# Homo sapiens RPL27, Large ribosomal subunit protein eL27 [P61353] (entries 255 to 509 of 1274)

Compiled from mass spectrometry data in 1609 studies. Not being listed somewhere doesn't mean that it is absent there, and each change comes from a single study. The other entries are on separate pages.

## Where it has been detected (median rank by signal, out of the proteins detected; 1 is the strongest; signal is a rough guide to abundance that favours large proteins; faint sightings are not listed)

- pancreatic islets: #270 of 4700 (3 studies, 230 to 490)
- Huh7 xenograft tumor (Homo sapiens with Mus musculus): #270 of 4400 (1 study)
- bronchial epithelial cells (Homo sapiens with Severe acute respiratory syndrome coronavirus 2): #300 of 5400 (1 study)
- 786-O cells: #160 of 1600 (3 studies, 86 to 1000)
- HEL cells: #300 of 5500 (1 study)
- KGN cells: #260 of 4100 (3 studies, 240 to 470)
- hTERT RPE-1 cells: #340 of 7100 (3 studies, 220 to 1600)
- A549 cells (Homo sapiens with Influenza B virus): #300 of 5300 (1 study)
- NCI-H838 cells: #230 of 3100 (1 study)
- MKN cells: #190 of 2200 (1 study)
- DKFZ-BT40 cells: #310 of 5600 (1 study)
- spleen: #230 of 3200 (1 study)
- liver metastasis: #340 of 7000 (1 study)
- SW1463 cells: #380 of 8600 (1 study)
- OVCAR-8 cells: #320 of 6000 (3 studies, 200 to 850)
- OCI-AML2 cells: #300 of 5200 (2 studies, 140 to 460)
- bronchial epithelial cells (Homo sapiens with Severe acute respiratory syndrome-related coronavirus): #310 of 5400 (1 study)
- MIA PaCa-2 cells: #300 of 5100 (13 studies, middle half 180 to 550)
- HCC827 cells: #280 of 4500 (2 studies, 250 to 310)
- ALL-SIL cells: #240 of 3300 (1 study)
- differentiated neurons: #240 of 3200 (1 study)
- WPMY-1 cells: #230 of 3100 (1 study)
- bone marrow reticulocytes: #180 of 1700 (1 study)
- pancreatic tumor epithelium: #240 of 3200 (1 study)
- Huh7 cells (Homo sapiens with Poliovirus): #180 of 1800 (1 study)
- MNT-1 cells: #320 of 5800 (2 studies, 260 to 380)
- activated CD4+ T cells: #250 of 3400 (1 study)
- THP-1 cells (Homo sapiens with Semliki Forest virus): #300 of 4900 (1 study)
- HUVEC: #330 of 6000 (7 studies, 130 to 610)
- SaOS-2 cells: #360 of 7000 (1 study)
- enteroids: #340 of 6300 (1 study)
- brain organoids (Homo sapiens with Oropouche virus): #310 of 5200 (1 study)
- KURAMOCHI cells: #310 of 5100 (1 study)
- CaOV3 cells: #300 of 5000 (1 study)
- LGG275 astrocytoma cells: #310 of 5300 (1 study)
- KARPAS-45 cells: #250 of 3400 (1 study)
- SQ20B cells: #240 of 3200 (1 study)
- PANC-1 cells: #270 of 3800 (10 studies, middle half 170 to 530)
- memory T cells: #320 of 5500 (1 study)
- H1944 cells: #220 of 2700 (1 study)
- 293T cells: #320 of 5400 (2 studies, 240 to 400)
- HepAD38 cells: #290 of 4400 (1 study)
- ovarian tumor: #370 of 7300 (3 studies, 170 to 480)
- melanoma: #370 of 7300 (3 studies, 290 to 840)
- foreskin fibroblasts: #240 of 3000 (3 studies, 230 to 2500)
- THP-1 cells: #290 of 4400 (19 studies, middle half 190 to 430)
- Huh-7 Lunet cells: #230 of 2700 (1 study)
- CD4+CCR6+ T cells: #310 of 5000 (1 study)
- LX-2 cells: #380 of 7300 (2 studies, 190 to 570)
- A549-ACE2 cells: #330 of 5700 (3 studies, 250 to 2200)
- epidermal keratinocytes: #240 of 2900 (3 studies, 240 to 450)
- CD34+ bone marrow cells: #280 of 4100 (1 study)
- H9 embryonic stem cells: #300 of 4600 (1 study)
- skull bone marrow: #300 of 4300 (1 study)
- N/TERT keratinocytes: #310 of 4700 (1 study)
- skin tumor: #270 of 3500 (2 studies, 230 to 300)
- C1R cells: #220 of 2200 (1 study)
- Caco-2 cells: #310 of 4500 (7 studies, 180 to 1100)
- naive T cells: #340 of 5400 (1 study)
- SUIT-2 cells: #220 of 2300 (2 studies, 150 to 290)
- LS1034 cells: #410 of 7900 (1 study)
- T cells: #280 of 3700 (7 studies, 110 to 660)
- cerebral organoids: #340 of 5400 (9 studies, middle half 280 to 480)
- OE33 cells: #310 of 4600 (2 studies, 300 to 330)
- stem cell-derived cerebral organoids: #350 of 5600 (1 study)
- NCI-H23 cells: #340 of 5400 (2 studies, 46 to 640)
- midbrain organoids: #370 of 6300 (1 study)
- epithelial cells: #250 of 2900 (1 study)
- induced regulatory T cells: #280 of 3500 (1 study)
- 293T cells (Homo sapiens with Severe acute respiratory syndrome coronavirus 2): #410 of 7600 (1 study)
- SU-DIPGXIII cells: #240 of 2600 (1 study)
- bronchial epithelial cells: #290 of 3700 (3 studies, 160 to 370)
- HaCaT cells: #230 of 2300 (10 studies, middle half 120 to 440)
- Calu-3 cells: #410 of 7400 (2 studies, 130 to 700)
- astrocytes: #300 of 4000 (3 studies, 280 to 480)
- A549-ACE2 cells (Homo sapiens with Severe acute respiratory syndrome coronavirus 2): #360 of 5700 (3 studies, 220 to 2300)
- Caki-2 cells: #220 of 2100 (2 studies, 180 to 260)
- CD4+ CAR-T cells: #350 of 5100 (1 study)
- naive B cells: #280 of 3300 (2 studies, 260 to 300)
- MDA-MB-231 cells: #310 of 4200 (39 studies, middle half 220 to 510)
- H1688 cells: #230 of 2200 (1 study)
- CD4+ T cells: #350 of 5200 (4 studies, 130 to 440)
- iPSC-derived macrophages: #330 of 4500 (4 studies, 180 to 540)
- iPSC-derived astrocytes (Homo sapiens with JC polyomavirus): #430 of 7600 (1 study)
- H1975 cells: #270 of 3000 (1 study)
- HEL92.1.7 cells: #380 of 5800 (1 study)
- U-87 MG cells: #350 of 5200 (4 studies, 150 to 940)
- RH36 cells: #320 of 4300 (1 study)
- LN-229 cells: #220 of 2000 (2 studies, 200 to 240)
- LOUCY cells: #300 of 3600 (1 study)
- U-937 cells: #350 of 4900 (7 studies, 230 to 880)
- MOLM-13 cells: #350 of 4800 (4 studies, 140 to 1000)
- pancreatic stellate cells: #260 of 2600 (2 studies, 180 to 330)
- HFE cells: #200 of 1700 (1 study)
- hepatic stellate cells: #400 of 6400 (1 study)
- Caki-1 cells: #240 of 2200 (3 studies, 140 to 830)
- BxPC-3 cells: #290 of 3300 (3 studies, 220 to 290)
- dermal lymphatic endothelial cells: #340 of 4600 (1 study)
- THP-1 macrophages: #290 of 3200 (11 studies, middle half 200 to 450)
- iPSC-derived skeletal muscle cells: #170 of 1200 (1 study)
- primary hepatocytes: #360 of 4900 (3 studies, 360 to 440)
- H226 cells: #290 of 3100 (1 study)
- skin fibroblasts: #330 of 4100 (8 studies, middle half 160 to 370)
- mesenchymal stem cells: #360 of 4800 (4 studies, 59 to 580)
- myoblasts: #270 of 2700 (2 studies, 180 to 350)
- thyroid gland: #330 of 4000 (3 studies, 290 to 1800)
- colorectal adenoma: #370 of 5200 (2 studies, 360 to 390)
- Hs 766T cells: #250 of 2400 (2 studies, 210 to 300)
- ReN-derived astrocytes: #250 of 2300 (1 study)
- bone marrow mesenchymal stem cells: #330 of 4000 (3 studies, 100 to 890)
- MKL-1 cells (Homo sapiens with Merkel cell polyomavirus): #330 of 3900 (1 study)
- granulosa cells: #330 of 4000 (4 studies, 150 to 1900)
- QH cells: #310 of 3500 (1 study)
- SeAx cells: #310 of 3500 (1 study)
- kidney tubular epithelial cells: #510 of 9200 (1 study)
- NUGC cells: #250 of 2200 (1 study)
- HPB-ALL cells: #300 of 3200 (1 study)
- U2OS cells: #370 of 4800 (20 studies, middle half 200 to 570)
- OE19 cells: #300 of 3200 (1 study)
- 3D bone model: #310 of 3300 (1 study)
- bladder cancer cell lines: #370 of 4900 (1 study)
- OMM2.3 cells: #310 of 3300 (1 study)
- dentate gyrus: #380 of 4900 (1 study)
- C3A cells: #320 of 3400 (1 study)
- 1321N1 cells: #570 of 11000 (1 study)
- HSMM-C3 cells: #350 of 4100 (1 study)
- MCF7 cells: #350 of 4200 (37 studies, middle half 160 to 640)
- SIG-M5 cells: #420 of 5800 (1 study)
- Huh1 cells: #420 of 5900 (2 studies, 48 to 800)
- THP-1 cells (Homo sapiens with Mycobacterium marinum): #310 of 3100 (1 study)
- glioblastoma tumor: #310 of 3100 (1 study)
- kidney organoids: #340 of 3800 (2 studies, 290 to 400)
- iPSC-derived cardiomyocytes: #380 of 4600 (8 studies, middle half 300 to 430)
- Huh7 cells (Homo sapiens with MERS coronavirus): #460 of 6900 (1 study)
- hESC-derived organoids: #470 of 7200 (1 study)
- RPE1 cells: #310 of 3000 (5 studies, 110 to 740)
- anterior lens capsule: #410 of 5500 (1 study)
- GAMG cells: #470 of 7000 (2 studies, 300 to 640)
- MD55A3 cells: #490 of 7700 (1 study)
- WM239A cells: #480 of 7200 (1 study)
- coronary artery endothelial cells: #360 of 3900 (4 studies, 130 to 900)
- coronary artery smooth muscle cells: #360 of 4000 (1 study)
- HepaRG cells: #270 of 2200 (3 studies, 170 to 470)
- SUM159PT cells: #430 of 5600 (6 studies, 28 to 1300)
- 1BR3-hTERT cells: #500 of 7400 (1 study)
- AsPC-1 cells: #370 of 4000 (3 studies, 250 to 830)
- BT40 cells: #400 of 4600 (1 study)
- iPSC-derived midbrain dopaminergic neurons: #480 of 6800 (2 studies, 130 to 830)
- HPAF-II cells: #360 of 3800 (2 studies, 270 to 440)
- KG-1 cells: #450 of 6000 (1 study)
- KG-1a cells: #450 of 6000 (1 study)
- keratinocytes: #380 of 4100 (6 studies, 180 to 810)
- MDA-MB-468 cells: #440 of 5600 (5 studies, 290 to 1400)
- lung tumor: #410 of 4700 (5 studies, 95 to 2600)
- OCI-AML5 cells: #460 of 5900 (1 study)
- Calu-3 cells (Homo sapiens with Severe acute respiratory syndrome coronavirus 2): #520 of 7400 (4 studies, 140 to 1200)
- COR-L24 cells: #550 of 8500 (1 study)
- patient-derived glioblastoma cells: #380 of 4100 (1 study)
- SET-2 cells: #460 of 5900 (1 study)
- Huh7 cells (Homo sapiens with SARS coronavirus): #490 of 6500 (1 study)
- A-498 cells: #440 of 5300 (2 studies, 170 to 720)
- peripheral blood leukemia cells: #460 of 5600 (3 studies, 280 to 590)
- cancer-associated fibroblasts: #500 of 6700 (2 studies, 99 to 890)
- NCI-H292 cells: #270 of 2000 (1 study)
- SKM-1 cells: #470 of 6000 (1 study)
- HGEK-16 gingival keratinocytes: #340 of 3100 (1 study)
- PC-3 and PC-3M cells: #310 of 2600 (1 study)
- pheochromocytoma cells: #370 of 3600 (1 study)
- ovarian carcinoma: #410 of 4400 (1 study)
- KM12 cells: #450 of 5500 (2 studies, 140 to 770)
- SW480 and SW620 cells: #370 of 3700 (1 study)
- HK-2 cells: #420 of 4600 (2 studies, 370 to 460)
- AML cells: #470 of 5800 (4 studies, 120 to 2000)
- bone marrow mesenchymal stromal cells: #430 of 4800 (2 studies, 300 to 560)
- endometrial stromal cells: #220 of 1300 (1 study)
- melanoma tumor: #320 of 2700 (1 study)
- Kasumi-1 cells: #420 of 4500 (3 studies, 150 to 1200)
- CD8+ T cells: #300 of 2400 (4 studies, 200 to 650)
- iPSC-derived myoblasts: #470 of 5700 (1 study)
- bone marrow-derived mesenchymal stromal cells: #160 of 650 (1 study)
- colorectal cancer organoids: #430 of 4600 (4 studies, 180 to 1700)
- RPMI-8226 cells: #490 of 6200 (2 studies, 160 to 820)
- SNU-387 cells: #500 of 6300 (2 studies, 74 to 920)
- SK-OV-3 cells: #370 of 3400 (6 studies, 200 to 980)
- ME-1 cells: #480 of 5800 (1 study)
- HL-60 cells: #430 of 4600 (6 studies, 100 to 1500)
- UT-7 cells: #490 of 5900 (1 study)
- pancreatic tumor: #560 of 7600 (3 studies, 450 to 1300)
- RS4;11 cells: #490 of 5800 (1 study)
- breast tumor: #370 of 3200 (9 studies, middle half 260 to 480)
- T47D cells: #420 of 4300 (8 studies, middle half 290 to 990)
- mature monocyte-derived dendritic cells: #400 of 3800 (1 study)
- differentiated SH-SY5Y cells: #240 of 1300 (1 study)
- LNCaP-abl cells: #290 of 1900 (1 study)
- head and neck squamous cell carcinoma tumor: #640 of 9200 (1 study)
- conventional CD4+ T cells: #360 of 3000 (1 study)
- HGEK-16 gingival keratinocytes (Homo sapiens with Aggregatibacter aphrophilus): #380 of 3300 (1 study)
- NT2 cells: #520 of 6100 (2 studies, 57 to 990)
- ML-2 cells: #510 of 5800 (1 study)
- glioblastoma stem cells: #360 of 2900 (2 studies, 210 to 510)
- mature monocyte-derived dendritic cells (Homo sapiens with human herpesvirus 1): #410 of 3800 (1 study)
- iPSC-derived cardioids: #460 of 4600 (1 study)
- thoracic aorta: #560 of 6800 (1 study)
- intracellular in epithelial cells (Pseudomonas aeruginosa with Homo sapiens): #440 of 4200 (1 study)
- A549 cells (Homo sapiens with Human adenovirus C serotype 5): #510 of 5600 (1 study)
- CD8+ T cell clones: #360 of 2800 (1 study)
- carotid atherosclerotic plaque: #460 of 4400 (1 study)
- MRC-5 cells: #410 of 3500 (3 studies, 200 to 750)
- colon organoids: #400 of 3300 (3 studies, 150 to 570)
- Hs 578T cells: #520 of 5600 (2 studies, 230 to 800)
- Huh7 cells (Homo sapiens with Severe acute respiratory syndrome coronavirus 2): #530 of 5900 (2 studies, 500 to 560)
- HGEK-16 gingival keratinocytes (Homo sapiens with Aggregatibacter actinomycetemcomitans): #400 of 3300 (1 study)
- bone marrow stromal cells: #370 of 2800 (2 studies, 320 to 410)
- EOL-1 cells: #530 of 5900 (1 study)
- N/TERT-1 keratinocytes: #580 of 6900 (1 study)
- stem cell-derived cardiomyocyte aggregates: #440 of 4000 (1 study)
- macrophages: #420 of 3600 (2 studies, 320 to 520)
- HGEK-16 gingival keratinocytes (Homo sapiens with Aggregatibacter aphrophilus with Aggregatibacter actinomycetemcomitans): #400 of 3300 (1 study)
- dental pulp stem cells: #460 of 4400 (1 study)
- UMRC-2 cells: #350 of 2400 (1 study)
- CD34+ hematopoietic stem/progenitor cells: #590 of 7000 (1 study)
- intestinal organoid monolayers (Homo sapiens with microbial community): #560 of 6300 (1 study)
- CFPAC-1 cells: #330 of 2200 (2 studies, 230 to 430)
- MM6 cells: #550 of 5900 (1 study)
- thymus: #390 of 3100 (1 study)
- stem cell-derived islets: #490 of 4700 (1 study)
- testicular peritubular cells: #360 of 2600 (2 studies, 300 to 430)
- low-density neutrophils: #410 of 3200 (1 study)
- epidermis: #330 of 2100 (4 studies, 260 to 1400)
- lymph node: #320 of 2000 (1 study)
- amnion: #330 of 2100 (1 study)
- bone marrow: #450 of 3800 (2 studies, 120 to 770)
- Burkitt lymphoma tumor: #500 of 4900 (1 study)
- PLB-985 cells: #560 of 5900 (1 study)
- Ewing sarcoma cells: #620 of 7300 (1 study)
- myoblasts (Homo sapiens with Zika virus): #420 of 3300 (1 study)
- KMS-34 cells: #500 of 4700 (1 study)
- exocrine pancreas parenchyma: #360 of 2500 (1 study)
- esophagus: #380 of 2800 (6 studies, 260 to 750)
- CHP-212 cells: #320 of 1900 (1 study)
- placenta barrier model: #610 of 7000 (1 study)
- MO3.13 cells: #330 of 2000 (3 studies, 170 to 940)
- HFFF2 cells (Homo sapiens with Human betaherpesvirus 5): #610 of 6800 (1 study)
- BT-474 cells: #560 of 5800 (4 studies, 210 to 2100)
- iPSC-derived microglia: #510 of 4800 (4 studies, 370 to 1600)
- frontal lobe: #400 of 3000 (1 study)
- PL-21 cells: #560 of 5700 (1 study)
- MEL202 R625G-DEG cells: #670 of 7900 (1 study)
- menstrual blood-derived mesenchymal stem cells: #270 of 1300 (1 study)
- B cells: #400 of 2900 (3 studies, 400 to 2100)
- ovary: #450 of 3600 (2 studies, 320 to 580)
- pericytes: #610 of 6500 (1 study)
- jejunal mucosa: #610 of 6400 (1 study)
- Capan-2 cells: #370 of 2400 (3 studies, 180 to 390)
- A549 cells (Homo sapiens with Severe acute respiratory syndrome coronavirus 2): #490 of 4100 (4 studies, 130 to 1300)